Title: Dmel\CG11151 – GEO07753p1 in Drosophila melanogaster

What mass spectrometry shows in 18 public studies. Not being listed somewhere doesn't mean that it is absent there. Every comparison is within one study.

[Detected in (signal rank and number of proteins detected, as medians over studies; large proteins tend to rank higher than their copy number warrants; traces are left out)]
- larva  #390 of 5100 (2 studies, 200 to 570)
- prepupa  #480 of 6900 (1 study)
- male accessory gland  #290 of 1500 (1 study)
- flight muscle  #380 of 2200 (1 study)
- whole body  #580 of 4300 (2 studies, 430 to 730)
- testis  #900 of 5700 (1 study)
- head  #890 of 5300 (3 studies, 730 to 1800)
- female reproductive tract  #520 of 1700 (1 study)
- S2R+ cells  #840 of 4200 (1 study)
- midgut  #500 of 1400 (3 studies, 170 to 540)
- S2 cells  #510 of 1400 (1 study)
- S2 cells (Drosophila melanogaster with Cricket paralysis virus)  #660 of 1400 (1 study)

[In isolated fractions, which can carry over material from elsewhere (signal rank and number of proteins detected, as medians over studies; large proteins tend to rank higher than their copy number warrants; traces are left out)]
- brain, mitochondria  #550 of 2000 (1 study)
- L2-4 cells, membranes  #920 of 3900 (1 study)

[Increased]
- indirect flight muscles of adult Drosophila melanogaster | salm knockdown vs wild type | 1.5x (n=2)
- whole third instar Drosophila melanogaster larvae | heterozygous atg2 mutation vs mtDNA mutator alone | 2x (n=4)
- whole third instar Drosophila melanogaster larvae | heterozygous dilp1 mutation vs mtDNA mutator alone | 1.7x (n=4)

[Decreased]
- Drosophila melanogaster prepupae | Lsp2 knockdown vs control | 2.2x (n=6)

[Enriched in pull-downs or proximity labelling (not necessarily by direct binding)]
- streptavidin pull-downs of biotinylated proteins from flies with pan-neuronal expression of TurboID-Rab2 | active TurboID-Rab2 Q65L vs inactive TurboID-Rab2 S20N | 2.3x (n=4)